Gallus gallus NAA30, N(alpha)-acetyltransferase 30, NatC catalytic subunit [F1NF93]

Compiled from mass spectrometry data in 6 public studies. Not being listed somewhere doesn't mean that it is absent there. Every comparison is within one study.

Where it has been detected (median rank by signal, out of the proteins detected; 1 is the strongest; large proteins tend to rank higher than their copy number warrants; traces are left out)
- midbrain; no. 2800 of 5800 (1 study)
- brain; no. 3300 of 6300 (1 study)
- DT40 cells; no. 3000 of 5100 (2 studies, 2700 to 3400)

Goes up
- day 6 vs day 1 of chondrogenic culture, in chondrogenic micromass cultures from chicken embryonic limb bud chondroprogenitor cells: 1.6x (n=3)

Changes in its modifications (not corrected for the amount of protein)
- S34 phosphorylation (F1NF93): diapause (cold storage at 16 °C for about a week) vs fresh, in chicken embryos (blastoderm): 1.8x higher (n=3)
- S34 phosphorylation (F1NF93): 4 h incubation at 37.8 °C vs diapause, in chicken embryos (blastoderm): 2.7x lower (n=3)